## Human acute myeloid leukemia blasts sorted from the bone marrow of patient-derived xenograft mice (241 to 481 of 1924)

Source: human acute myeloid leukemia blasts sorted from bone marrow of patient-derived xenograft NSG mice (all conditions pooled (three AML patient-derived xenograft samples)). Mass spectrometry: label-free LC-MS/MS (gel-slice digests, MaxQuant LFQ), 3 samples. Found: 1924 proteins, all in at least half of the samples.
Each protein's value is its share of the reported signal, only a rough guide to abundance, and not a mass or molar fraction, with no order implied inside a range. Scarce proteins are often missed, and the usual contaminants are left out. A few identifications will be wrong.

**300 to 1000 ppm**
ABHD14B Putative protein-lysine deacylase ABHD14B [Q96IU4]
ACADVL Very long-chain specific acyl-CoA dehydrogenase, mitochondrial [P49748]
ACO2 Aconitate hydratase, mitochondrial [Q99798]
ACTN1 Alpha-actinin-1 [P12814]
AHCY Adenosylhomocysteinase [P23526]
AKR1B1 Aldo-keto reductase family 1 member B1 [P15121]
ALOX5AP Arachidonate 5-lipoxygenase-activating protein [P20292]
ANP32B Acidic leucine-rich nuclear phosphoprotein 32 family member B [Q92688]
ANP32E Acidic leucine-rich nuclear phosphoprotein 32 family member E [Q9BTT0]
APEH Acylamino-acid-releasing enzyme [P13798]
APEX1 DNA repair nuclease/redox regulator APEX1 [P27695]
APMAP Adipocyte plasma membrane-associated protein [Q9HDC9]
APPL1 DCC-interacting protein 13-alpha [Q9UKG1]
Arf5/Arf4 ADP-ribosylation factor 5 [P84084]
ARL6IP5 PRA1 family protein 3 [O75915]
ARL8B ADP-ribosylation factor-like protein 8B [Q9NVJ2]
ARPC2 Actin-related protein 2/3 complex subunit 2 [O15144]
ATP5F1C ATP synthase F(1) complex subunit gamma, mitochondrial [P36542]
ATP5MG ATP synthase F(0) complex subunit g, mitochondrial [O75964]
ATP6V1A V-type proton ATPase catalytic subunit A [P38606]
AZU1 Azurocidin [P20160]
BAX Apoptosis regulator BAX [Q07812]
Calm3/Calm2/Calm1/… Calmodulin-3 [P0DP28]
CAPN1 Calpain-1 catalytic subunit [P07384]
CAPNS1 Calpain small subunit 1 [P04632]
CAPZA1 F-actin-capping protein subunit alpha-1 [P52907]
CCT2 T-complex protein 1 subunit beta [P78371]
CCT4 T-complex protein 1 subunit delta [P50991]
CCT5 T-complex protein 1 subunit epsilon [P48643]
CCT6A T-complex protein 1 subunit zeta [P40227]
CCT7 T-complex protein 1 subunit eta [Q99832]
CD74 HLA class II histocompatibility antigen gamma chain [P04233]
CNDP2 Cytosolic non-specific dipeptidase [Q96KP4]
COPB2 Coatomer subunit beta' [P35606]
COX5B Cytochrome c oxidase subunit 5B, mitochondrial [P10606]
COX6C Cytochrome c oxidase subunit 6C [P09669]
CREG1 Protein CREG1 [O75629]
CS Citrate synthase, mitochondrial [O75390]
CSTB Cystatin-B [P04080]
CTSC Dipeptidyl peptidase 1 [P53634]
CYB5B Cytochrome b5 type B [O43169]
CYB5R3 NADH-cytochrome b5 reductase 3 [P00387]
CYBA Cytochrome b-245 light chain [P13498]
CYBB NADPH oxidase 2 [P04839]
CYC1 Cytochrome c1, heme protein, mitochondrial [P08574]
CYRIB CYFIP-related Rac1 interactor B [Q9NUQ9]
Dad1 Dolichyl-diphosphooligosaccharide--protein glycosyltransferase subunit DAD1 [P61804]
DARS1 Aspartate--tRNA ligase, cytoplasmic [P14868]
DDOST Dolichyl-diphosphooligosaccharide--protein glycosyltransferase 48 kDa subunit [P39656]
DDT/DDTL D-dopachrome decarboxylase [P30046]
DDX17 Probable ATP-dependent RNA helicase DDX17 [Q92841]
DDX39B Spliceosome RNA helicase DDX39B [Q13838]
DECR1 2,4-dienoyl-CoA reductase [(3E)-enoyl-CoA-producing], mitochondrial [Q16698]
DHX9 ATP-dependent RNA helicase A [Q08211]
DLD Dihydrolipoyl dehydrogenase, mitochondrial [P09622]
DNAJC5 DnaJ homolog subfamily C member 5 [Q9H3Z4]
DNPH1 5-hydroxymethyl-dUMP N-hydrolase [O43598]
DPP3 Dipeptidyl peptidase 3 [Q9NY33]
EEF1D Elongation factor 1-delta [P29692]
EIF3A Eukaryotic translation initiation factor 3 subunit A [Q14152]
Eif4h Eukaryotic translation initiation factor 4H [Q9WUK2]
ELANE Neutrophil elastase [P08246]
ELAVL1 ELAV-like protein 1 [Q15717]
EPRS1 Bifunctional glutamate/proline--tRNA ligase [P07814]
ERAP1 Endoplasmic reticulum aminopeptidase 1 [Q9NZ08]
ERP29 Endoplasmic reticulum resident protein 29 [P30040]
ESD S-formylglutathione hydrolase [P10768]
FAH Fumarylacetoacetase [P16930]
FERMT3 Fermitin family homolog 3 [Q86UX7]
FH Fumarate hydratase, mitochondrial [P07954]
FTH1 Ferritin heavy chain [P02794]
GATD3 Glutamine amidotransferase-like class 1 domain-containing protein 3, mitochondrial [P0DPI2]
Gnb1 Guanine nucleotide-binding protein G(I)/G(S)/G(T) subunit beta-1 [P62874]
Gnb2 Guanine nucleotide-binding protein G(I)/G(S)/G(T) subunit beta-2 [P62880]
GOT2 Aspartate aminotransferase, mitochondrial [P00505]
GPX1 Glutathione peroxidase 1 [P07203]
GRHPR Glyoxylate reductase/hydroxypyruvate reductase [Q9UBQ7]
GSTK1 Glutathione S-transferase kappa 1 [Q9Y2Q3]
GSTM1 Glutathione S-transferase Mu 1 [P09488]
GSTO1 Glutathione S-transferase omega-1 [P78417]
H1-10 Histone H1.10 [Q92522]
H1-2 Histone H1.2 [P16403]
HADH Hydroxyacyl-coenzyme A dehydrogenase, mitochondrial [Q16836]
HADHB Trifunctional enzyme subunit beta, mitochondrial [P55084]
HINT1 Adenosine 5'-monophosphoramidase HINT1 [P49773]
HLA-B HLA class I histocompatibility antigen, B alpha chain [P01889]
HLA-C HLA class I histocompatibility antigen, C alpha chain [P10321]
HNRNPA0 Heterogeneous nuclear ribonucleoprotein A0 [Q13151]
HNRNPAB Heterogeneous nuclear ribonucleoprotein A/B [Q99729]
HNRNPF Heterogeneous nuclear ribonucleoprotein F [P52597]
HNRNPL Heterogeneous nuclear ribonucleoprotein L [P14866]
HNRNPM Heterogeneous nuclear ribonucleoprotein M [P52272]
HNRNPR Heterogeneous nuclear ribonucleoprotein R [O43390]
HPRT1 Hypoxanthine-guanine phosphoribosyltransferase [P00492]
HSP90AB2P Putative heat shock protein HSP 90-beta 2 [Q58FF8]
HSPA4 Heat shock 70 kDa protein 4 [P34932]
HSPE1 10 kDa heat shock protein, mitochondrial [P61604]
HYOU1 Hypoxia up-regulated protein 1 [Q9Y4L1]
IFI16 Gamma-interferon-inducible protein 16 [Q16666]
Ilf2 Interleukin enhancer-binding factor 2 [Q9CXY6]
ILF3 Interleukin enhancer-binding factor 3 [Q12906]
IMPDH2 Inosine-5'-monophosphate dehydrogenase 2 [P12268]
IQGAP1 Ras GTPase-activating-like protein IQGAP1 [P46940]
ITGAL Integrin alpha-L [P20701]
ITGB2 Integrin beta-2 [P05107]
KHDRBS1 KH domain-containing, RNA-binding, signal transduction-associated protein 1 [Q07666]
KHSRP Far upstream element-binding protein 2 [Q92945]
KRT87P Putative keratin-87 protein [A6NCN2]
KTN1 Kinectin [Q86UP2]
LAMP1 Lysosome-associated membrane glycoprotein 1 [P11279]
LAMP2 Lysosome-associated membrane glycoprotein 2 [P13473]
LAP3 Cytosol aminopeptidase [P28838]
LRRC59 Leucine-rich repeat-containing protein 59 [Q96AG4]
LTA4H Leukotriene A-4 hydrolase [P09960]
MAN2B1 Lysosomal alpha-mannosidase [O00754]
MAPRE1 Microtubule-associated protein RP/EB family member 1 [Q15691]
Mat2a S-adenosylmethionine synthase isoform type-2 [Q3THS6]
MCM6 DNA replication licensing factor MCM6 [Q14566]
MNDA Myeloid cell nuclear differentiation antigen [P41218]
MTHFD1 C-1-tetrahydrofolate synthase, cytoplasmic [P11586]
MTPN Myotrophin [P58546]
MYDGF Myeloid-derived growth factor [Q969H8]
Naca Nascent polypeptide-associated complex subunit alpha [Q60817]
NDUFA4 Cytochrome c oxidase subunit NDUFA4 [O00483]
NIPSNAP3A Protein NipSnap homolog 3A [Q9UFN0]
NNT NAD(P) transhydrogenase, mitochondrial [Q13423]
NONO Non-POU domain-containing octamer-binding protein [Q15233]
NUDT21 Cleavage and polyadenylation specificity factor subunit 5 [O43809]
Nxf1 Nuclear RNA export factor 1 [Q99JX7]
PA2G4 Proliferation-associated protein 2G4 [Q9UQ80]
PABPC1 Polyadenylate-binding protein 1 [P11940]
PAICS Bifunctional phosphoribosylaminoimidazole carboxylase/phosphoribosylaminoimidazole succinocarboxamide synthetase [P22234]
PAK2 Serine/threonine-protein kinase PAK 2 [Q13177]
PARP1 Poly [ADP-ribose] polymerase 1 [P09874]
PCNA Proliferating cell nuclear antigen [P12004]
PDIA4 Protein disulfide-isomerase A4 [P13667]
PFKL ATP-dependent 6-phosphofructokinase, liver type [P17858]
PHB1 Prohibitin 1 [P35232]
PHB2 Prohibitin-2 [Q99623]
PLIN3 Perilipin-3 [O60664]
PNP Purine nucleoside phosphorylase [P00491]
PPA1 Inorganic pyrophosphatase [Q15181]
PPP2R1A Serine/threonine-protein phosphatase 2A 65 kDa regulatory subunit A alpha isoform [P30153]
PRKCSH Glucosidase 2 subunit beta [P14314]
PSMA2 Proteasome subunit alpha type-2 [P25787]
PSMA3 Proteasome subunit alpha type-3 [P25788]
PSMA4 Proteasome subunit alpha type-4 [P25789]
Psma5 Proteasome subunit alpha type-5 [Q9Z2U1]
PSMA6 Proteasome subunit alpha type-6 [P60900]
PSMA7 Proteasome subunit alpha type-7 [O14818]
PSMB1 Proteasome subunit beta type-1 [P20618]
PSMB2 Proteasome subunit beta type-2 [P49721]
PSMB3 Proteasome subunit beta type-3 [P49720]
PSMB8 Proteasome subunit beta type-8 [P28062]
PSMB9 Proteasome subunit beta type-9 [P28065]
PSME1 Proteasome activator complex subunit 1 [Q06323]
PSME2 Proteasome activator complex subunit 2 [Q9UL46]
Ptges3 Prostaglandin E synthase 3 [Q9R0Q7]
PTMA Prothymosin alpha [P06454]
PTPRC Receptor-type tyrosine-protein phosphatase C [P08575]
RAB27A Ras-related protein Rab-27A [P51159]
RAB2A/RAB2B Ras-related protein Rab-2A [P61019]
RAB8A Ras-related protein Rab-8A [P61006]
RALY RNA-binding protein Raly [Q9UKM9]
Rbbp4 Histone-binding protein RBBP4 [Q60972]
RBM3 RNA-binding protein 3 [P98179]
Rhoa Transforming protein RhoA [Q9QUI0]
Rhog Rho-related GTP-binding protein RhoG [P84096]
RNASE3 Eosinophil cationic protein [P12724]
RNH1 Ribonuclease inhibitor [P13489]
RPL18A Large ribosomal subunit protein eL20 [Q02543]
RPL26L1/RPL26 Ribosomal protein uL24-like [Q9UNX3]
RPL29 Large ribosomal subunit protein eL29 [P47914]
RPL3 Large ribosomal subunit protein uL3 [P39023]
Rpl30 Large ribosomal subunit protein eL30 [P62889]
Rpl34 Large ribosomal subunit protein eL34 [Q9D1R9]
Rpl35 Large ribosomal subunit protein uL29 [Q6ZWV7]
RPL35A Large ribosomal subunit protein eL33 [P18077]
Rpl38 Large ribosomal subunit protein eL38 [Q9JJI8]
RPL5 Large ribosomal subunit protein uL18 [P46777]
RPL9 Large ribosomal subunit protein uL6 [Q5IFJ7]
RPLP2 Large ribosomal subunit protein P2 [P05387]
RPN1 Dolichyl-diphosphooligosaccharide--protein glycosyltransferase subunit 1 [P04843]
RPN2 Dolichyl-diphosphooligosaccharide--protein glycosyltransferase subunit 2 [P04844]
Rps11 Small ribosomal subunit protein uS17 [P62281]
Rps12 Small ribosomal subunit protein eS12 [P63323]
Rps15 Small ribosomal subunit protein uS19 [P62843]
Rps17 Small ribosomal subunit protein eS17 [P63276]
Rps28 Small ribosomal subunit protein eS28 [P62858]
Rps6 Small ribosomal subunit protein eS6 [P62754]
RTN3 Reticulon-3 [O95197]
RTN4 Reticulon-4 [Q9NQC3]
SAR1A Small COPII coat GTPase SAR1A [Q9NR31]
Sec61b Protein transport protein Sec61 subunit beta [Q9CQS8]
SERBP1 SERPINE1 mRNA-binding protein 1 [Q8NC51]
SF3B3 Splicing factor 3B subunit 3 [Q15393]
Sfpq Splicing factor, proline- and glutamine-rich [Q8VIJ6]
SH3BGRL Adapter SH3BGRL [O75368]
SLC25A1 Tricarboxylate transport protein, mitochondrial [P53007]
SLC25A11 Mitochondrial 2-oxoglutarate/malate carrier protein [Q02978]
Slc25a5 ADP/ATP translocase 2 [P51881]
SMARCC2 SWI/SNF complex subunit SMARCC2 [Q8TAQ2]
Snrpb/Snrpn Small nuclear ribonucleoprotein-associated protein B [P27048]
Snrpd2 Small nuclear ribonucleoprotein Sm D2 [P62317]
Srsf3 Serine/arginine-rich splicing factor 3 [P84104]
SRSF6 Serine/arginine-rich splicing factor 6 [Q13247]
SRSF7 Serine/arginine-rich splicing factor 7 [Q16629]
SSBP1 Single-stranded DNA-binding protein, mitochondrial [Q04837]
SSR4 Translocon-associated protein subunit delta [P51571]
ST13/ST13P5/ST13P4 Hsc70-interacting protein [P50502]
STIP1 Stress-induced-phosphoprotein 1 [P31948]
SUB1 Activated RNA polymerase II transcriptional coactivator p15 [P53999]
SYNGR1 Synaptogyrin-1 [O43759]
TCP1 T-complex protein 1 subunit alpha [P17987]
TMED10 Transmembrane emp24 domain-containing protein 10 [P49755]
TMEM109 Voltage-gated monoatomic cation channel TMEM109 [Q9BVC6]
TMEM205 Transmembrane protein 205 [Q6UW68]
TMT1A Thiol S-methyltransferase TMT1A [Q9H8H3]
TMX1 Thioredoxin-related transmembrane protein 1 [Q9H3N1]
Tpm3/Tpm1 Tropomyosin alpha-3 chain [P21107]
TPM4 Tropomyosin alpha-4 chain [P67936]
TPT1 Translationally-controlled tumor protein [P13693]
TSN Translin [Q15631]
TSPO Translocator protein [P30536]
TXN Thioredoxin [P10599]
UBE2D3 Ubiquitin-conjugating enzyme E2 D3 [P61077]
Ube2i SUMO-conjugating enzyme UBC9 [P63280]
UBE2L3 Ubiquitin-conjugating enzyme E2 L3 [P68036]
UBE2V1 Ubiquitin-conjugating enzyme E2 variant 1 [Q13404]
UGGT1 UDP-glucose:glycoprotein glucosyltransferase 1 [Q9NYU2]
UQCRC1 Cytochrome b-c1 complex subunit 1, mitochondrial [P31930]
UQCRC2 Cytochrome b-c1 complex subunit 2, mitochondrial [P22695]
UQCRFS1/UQCRFS1P1 Cytochrome b-c1 complex subunit Rieske, mitochondrial [P47985]
VAPA Vesicle-associated membrane protein-associated protein A [Q9P0L0]
VARS1 Valine--tRNA ligase [P26640]
VAT1 Synaptic vesicle membrane protein VAT-1 homolog [Q99536]
VCL Vinculin [P18206]
VDAC1 Non-selective voltage-gated ion channel VDAC1 [P21796]
XRCC5 X-ray repair cross-complementing protein 5 [P13010]
XRCC6 X-ray repair cross-complementing protein 6 [P12956]
Ybx1 Y-box-binding protein 1 [P62960]